## Canis lupus EML2 – EMAP like 2

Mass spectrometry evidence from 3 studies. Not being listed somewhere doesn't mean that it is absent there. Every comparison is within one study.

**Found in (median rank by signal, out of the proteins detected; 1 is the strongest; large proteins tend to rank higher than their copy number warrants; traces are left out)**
endothelial colony-forming cells  no. 1200 of 7200 (1 study)
SI-6 cells (Canis lupus familiaris with Influenza A virus)  no. 650 of 1300 (1 study)
mammary tumor  no. 880 of 2000 (1 study)
MDCK cells (Canis lupus familiaris with Influenza A virus)  no. 790 of 1300 (1 study)